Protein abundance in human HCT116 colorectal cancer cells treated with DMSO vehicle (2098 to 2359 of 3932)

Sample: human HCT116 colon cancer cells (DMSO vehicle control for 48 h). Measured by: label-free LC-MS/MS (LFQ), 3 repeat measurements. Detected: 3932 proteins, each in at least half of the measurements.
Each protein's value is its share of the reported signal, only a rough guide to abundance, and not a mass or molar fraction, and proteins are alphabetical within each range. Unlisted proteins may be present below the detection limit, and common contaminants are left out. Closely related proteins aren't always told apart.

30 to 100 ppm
Gene name,Name
AARSD1,Alanyl-tRNA editing protein Aarsd1
ACBD3,Golgi resident protein GCP60
ACSF3,"Malonate--CoA ligase ACSF3, mitochondrial"
ADI1,Acireductone dioxygenase
ADISSP,Adipose-secreted signaling protein
AGFG1,Arf-GAP domain and FG repeat-containing protein 1
AHCTF1,Protein ELYS
AKAP8L,A-kinase anchor protein 8-like
ALCAM,CD166 antigen
ARL6IP5,PRA1 family protein 3
ARPC5L,Actin-related protein 2/3 complex subunit 5-like protein
ARPP19,cAMP-regulated phosphoprotein 19
ATAD2,ATPase family AAA domain-containing protein 2
ATOX1,Copper transport protein ATOX1
ATP6V1G1,V-type proton ATPase subunit G 1
C8orf33,UPF0488 protein C8orf33
CASK,Peripheral plasma membrane protein CASK
CD109,CD109 antigen
CDK2,Cyclin-dependent kinase 2
CDK9,Cyclin-dependent kinase 9
CFAP20,Cilia- and flagella-associated protein 20
CLIP1,CAP-Gly domain-containing linker protein 1
CNPY3,Protein canopy homolog 3
COPS8,COP9 signalosome complex subunit 8
CPD,Carboxypeptidase D
CRIP2,Cysteine-rich protein 2
CSK,Tyrosine-protein kinase CSK
CTR9,RNA polymerase-associated protein CTR9 homolog
CTSZ,Cathepsin Z
CUL4A,Cullin-4A
CUL5,Cullin-5
CUTA,Protein CutA
CYB5A,Cytochrome b5
DCBLD2,"Discoidin, CUB and LCCL domain-containing protein 2"
DCUN1D5,DCN1-like protein 5
DDAH1,"N(G),N(G)-dimethylarginine dimethylaminohydrolase 1"
DDAH2,Putative hydrolase DDAH2
DDRGK1,DDRGK domain-containing protein 1
DENR,Density-regulated protein
DHCR24,Delta(24)-sterol reductase
DHPS,Deoxyhypusine synthase
DHX40,Probable ATP-dependent RNA helicase DHX40
EHD2,EH domain-containing protein 2
EIF2B1,Translation initiation factor eIF2B subunit alpha
EMC1,ER membrane protein complex subunit 1
EXOSC6,Exosome complex component MTR3
GMPPB,Mannose-1-phosphate guanylyltransferase catalytic subunit beta
GNAS,Guanine nucleotide-binding protein G(s) subunit alpha isoforms XLas
GOLGA2,Golgin subfamily A member 2
GPATCH4,G patch domain-containing protein 4
GPD1L,Glycerol-3-phosphate dehydrogenase 1-like protein
GRN,Progranulin
HGH1,Protein HGH1 homolog
HLA-B,"HLA class I histocompatibility antigen, B alpha chain"
ILK,Scaffold protein ILK
IMP3,U3 small nucleolar ribonucleoprotein protein IMP3
IVD,"Isovaleryl-CoA dehydrogenase, mitochondrial"
KIF2C,Kinesin-like protein KIF2C
KIF4A,Chromosome-associated kinesin KIF4A
KLC2,Kinesin light chain 2
LARP7,La-related protein 7
LIMS1,LIM and senescent cell antigen-like-containing domain protein 1
LLPH,Protein LLP homolog
LRPAP1,Alpha-2-macroglobulin receptor-associated protein
LUC7L,Putative RNA-binding protein Luc7-like 1
MAPK14,Mitogen-activated protein kinase 14
MCAT,"Malonyl-CoA-acyl carrier protein transacylase, mitochondrial"
MDN1,Midasin
MEMO1,Protein MEMO1
MRPL22,Large ribosomal subunit protein uL22m
MRPL28,Large ribosomal subunit protein bL28m
MRPL3,Large ribosomal subunit protein uL3m
MRPL58,Large ribosomal subunit protein mL62
MRPS28,Small ribosomal subunit protein bS1m
MRPS30,Large ribosomal subunit protein mL65
MRPS6,Small ribosomal subunit protein bS6m
MT-CO1,Cytochrome c oxidase subunit 1
MTX2,Metaxin-2
NDUFA7,NADH dehydrogenase [ubiquinone] 1 alpha subcomplex subunit 7
NDUFAF2,NADH dehydrogenase [ubiquinone] 1 alpha subcomplex assembly factor 2
NELFCD,Negative elongation factor C/D
NEMF,Ribosome quality control complex subunit NEMF
NIPSNAP2,Protein NipSnap homolog 2
NKRF,NF-kappa-B-repressing factor
NLE1,Notchless protein homolog 1
NOP10,H/ACA ribonucleoprotein complex subunit 3
NSDHL,"Sterol-4-alpha-carboxylate 3-dehydrogenase, decarboxylating"
NTMT1,N-terminal Xaa-Pro-Lys N-methyltransferase 1
NUBP2,Cytosolic Fe-S cluster assembly factor NUBP2
OCIAD2,OCIA domain-containing protein 2
OGFOD1,Prolyl 3-hydroxylase OGFOD1
PAIP2,Polyadenylate-binding protein-interacting protein 2
PALD1,Paladin
PEA15,Astrocytic phosphoprotein PEA-15
PHC2,Polyhomeotic-like protein 2
PICALM,Phosphatidylinositol-binding clathrin assembly protein
POLR2C,DNA-directed RNA polymerase II subunit RPB3
PPCS,Phosphopantothenate--cysteine ligase
PPP4R2,Serine/threonine-protein phosphatase 4 regulatory subunit 2
PRP4K,Serine/threonine-protein kinase PRP4 homolog
PRPSAP2,Phosphoribosyl pyrophosphate synthase-associated protein 2
PSMD10,26S proteasome non-ATPase regulatory subunit 10
PTBP3,Polypyrimidine tract-binding protein 3
PTER,N-acetyltaurine hydrolase
PUS1,Pseudouridylate synthase 1 homolog
RALA,Ras-related protein Ral-A
RAP2C,Ras-related protein Rap-2c
RBM19,Probable RNA-binding protein 19
RETSAT,"All-trans-retinol 13,14-reductase"
RPL7L1,Ribosomal protein uL30-like
RRAS2,Ras-related protein R-Ras2
RRP15,RRP15-like protein
SCAF4,SR-related and CTD-associated factor 4
SCAMP1,Secretory carrier-associated membrane protein 1
SCD,Stearoyl-CoA desaturase
SEC24A,Protein transport protein Sec24A
SH3BP1,SH3 domain-binding protein 1
SH3KBP1,SH3 domain-containing kinase-binding protein 1
SNAP23,Synaptosomal-associated protein 23
SQOR,"Sulfide:quinone oxidoreductase, mitochondrial"
STRN3,Striatin-3
SUMF2,Inactive C-alpha-formylglycine-generating enzyme 2
SYNGR2,Synaptogyrin-2
TACO1,Translational activator of cytochrome c oxidase 1
TERF2IP,Telomeric repeat-binding factor 2-interacting protein 1
TIA1,Cytotoxic granule associated RNA binding protein TIA1
TIPRL,TIP41-like protein
TOP2B,DNA topoisomerase 2-beta
TRIR,Telomerase RNA component interacting RNase
TSG101,Tumor susceptibility gene 101 protein
TSPO,Translocator protein
UBLCP1,Ubiquitin-like domain-containing CTD phosphatase 1
UBXN7,UBX domain-containing protein 7
UFM1,Ubiquitin-fold modifier 1
WDR46,WD repeat-containing protein 46
WDR74,WD repeat-containing protein 74
YARS2,"Tyrosine--tRNA ligase, mitochondrial"
YTHDC1,YTH domain-containing protein 1
ZPR1,Zinc finger protein ZPR1

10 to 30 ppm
Symbol,Name
ABCF3,ATP-binding cassette sub-family F member 3
AKAP8,A-kinase anchor protein 8
ANKHD1,Ankyrin repeat and KH domain-containing protein 1
ARFGAP2,ADP-ribosylation factor GTPase-activating protein 2
ASCC3,Activating signal cointegrator 1 complex subunit 3
ASF1B,Histone chaperone ASF1B
BCAT2,"Branched-chain-amino-acid aminotransferase, mitochondrial"
C9orf78,Splicing factor C9orf78
CDK5RAP3,CDK5 regulatory subunit-associated protein 3
CLASP1,CLIP-associating protein 1
COIL,Coilin
CSRP2,Cysteine and glycine-rich protein 2
DDX20,Probable ATP-dependent RNA helicase DDX20
DDX49,Probable ATP-dependent RNA helicase DDX49
DHCR7,7-dehydrocholesterol reductase
DHRS7,Dehydrogenase/reductase SDR family member 7
DHX38,Pre-mRNA-splicing factor ATP-dependent RNA helicase PRP16
DPP7,Dipeptidyl peptidase 2
DTD1,D-aminoacyl-tRNA deacylase 1
ECI2,Enoyl-CoA delta isomerase 2
EDC3,Enhancer of mRNA-decapping protein 3
EFL1,Elongation factor-like GTPase 1
EML3,Echinoderm microtubule-associated protein-like 3
ENSA,Alpha-endosulfine
ENY2,Transcription and mRNA export factor ENY2
EPS15L1,Epidermal growth factor receptor substrate 15-like 1
ESYT2,Extended synaptotagmin-2
EXOSC4,Exosome complex component RRP41
EXOSC9,Exosome complex component RRP45
FAM98A,Protein FAM98A
FNTA,Protein farnesyltransferase/geranylgeranyltransferase type-1 subunit alpha
FRYL,Protein furry homolog-like
GID8,Glucose-induced degradation protein 8 homolog
GIGYF2,GRB10-interacting GYF protein 2
GPX1,Glutathione peroxidase 1
GYS1,"Glycogen [starch] synthase, muscle"
IFT25,Intraflagellar transport protein 25 homolog
IRF2BP2,Interferon regulatory factor 2-binding protein 2
KPNA1,Importin subunit alpha-5
LAMB1,Laminin subunit beta-1
LAMP2,Lysosome-associated membrane glycoprotein 2
LAMTOR5,Ragulator complex protein LAMTOR5
LAS1L,Ribosomal biogenesis protein LAS1L
LSM14B,Protein LSM14 homolog B
LSM7,U6 snRNA-associated Sm-like protein LSm7
LYPLAL1,Lysophospholipase-like protein 1
MAGED2,Melanoma-associated antigen D2
MAGT1,Dolichyl-diphosphooligosaccharide--protein glycosyltransferase subunit MAGT1
MAN1A1,"Mannosyl-oligosaccharide 1,2-alpha-mannosidase IA"
MAP2K4,Dual specificity mitogen-activated protein kinase kinase 4
MAVS,Mitochondrial antiviral-signaling protein
MCRIP1,Mapk-regulated corepressor-interacting protein 1
MFAP1,Microfibrillar-associated protein 1
MGST1,Microsomal glutathione S-transferase 1
MIPEP,Mitochondrial intermediate peptidase
MPZL1,Myelin protein zero-like protein 1
MRPL10,Large ribosomal subunit protein uL10m
MRPL15,Large ribosomal subunit protein uL15m
MRPL16,Large ribosomal subunit protein uL16m
MRPL30,Large ribosomal subunit protein uL30m
MRPL43,Large ribosomal subunit protein mL43
MRPL50,Large ribosomal subunit protein mL50
MVD,Diphosphomevalonate decarboxylase
NDUFB4,NADH dehydrogenase [ubiquinone] 1 beta subcomplex subunit 4
NDUFS4,"NADH dehydrogenase [ubiquinone] iron-sulfur protein 4, mitochondrial"
NIF3L1,NIF3-like protein 1
NIPBL,Nipped-B-like protein
NME3,Nucleoside diphosphate kinase 3
NUDCD3,NudC domain-containing protein 3
ODR4,Protein odr-4 homolog
OGT,UDP-N-acetylglucosamine--peptide N-acetylglucosaminyltransferase 110 kDa subunit
PAK4,Serine/threonine-protein kinase PAK 4
PARVA,Alpha-parvin
PDCL3,Phosducin-like protein 3
PDHX,"Pyruvate dehydrogenase protein X component, mitochondrial"
PDPR,"Pyruvate dehydrogenase phosphatase regulatory subunit, mitochondrial"
PGRMC2,Membrane-associated progesterone receptor component 2
PHPT1,14 kDa phosphohistidine phosphatase
PLP2,Proteolipid protein 2
PODXL,Podocalyxin
POLR1A,DNA-directed RNA polymerase I subunit RPA1
PPIF,"Peptidyl-prolyl cis-trans isomerase F, mitochondrial"
PPP1R2/PPP1R2B,Protein phosphatase inhibitor 2
PPP6C,Serine/threonine-protein phosphatase 6 catalytic subunit
PPT1,Palmitoyl-protein thioesterase 1
PPWD1,Peptidylprolyl isomerase domain and WD repeat-containing protein 1
PSMF1,Proteasome inhibitor PI31 subunit
PSPH,Phosphoserine phosphatase
PWP1,Periodic tryptophan protein 1 homolog
RAB4A,Ras-related protein Rab-4A
RAP2B,Ras-related protein Rap-2b
RBM42,RNA-binding protein 42
RIOX2,Ribosomal oxygenase 2
RNF213,E3 ubiquitin-protein ligase RNF213
RNF40,E3 ubiquitin-protein ligase BRE1B
RPP30,Ribonuclease P protein subunit p30
RPRD1A,Regulation of nuclear pre-mRNA domain-containing protein 1A
RSU1,Ras suppressor protein 1
RTCA,RNA 3'-terminal phosphate cyclase
RTKN,Rhotekin
SCAMP3,Secretory carrier-associated membrane protein 3
SFXN3,Sideroflexin-3
SLC35B2,Adenosine 3'-phospho 5'-phosphosulfate transporter 1
SMARCB1,SWI/SNF-related matrix-associated actin-dependent regulator of chromatin subfamily B member 1
SNX4,Sorting nexin-4
STX7,Syntaxin-7
SURF6,Surfeit locus protein 6
SYAP1,Synapse-associated protein 1
SYT1,Synaptotagmin-1
TERF2,Telomeric repeat-binding factor 2
TIGAR,"Fructose-2,6-bisphosphatase TIGAR"
TM9SF4,Transmembrane 9 superfamily member 4
TNIK,TRAF2 and NCK-interacting protein kinase
TOMM5,Mitochondrial import receptor subunit TOM5 homolog
TOR1AIP2,Torsin-1A-interacting protein 2
TPX2,Targeting protein for Xklp2
TRAPPC3,Trafficking protein particle complex subunit 3
TRIOBP,TRIO and F-actin-binding protein
UAP1,UDP-N-acetylhexosamine pyrophosphorylase
UBE2S,Ubiquitin-conjugating enzyme E2 S
VIRMA,Protein virilizer homolog
WDR55,WD repeat-containing protein 55
YME1L1,ATP-dependent zinc metalloprotease YME1L1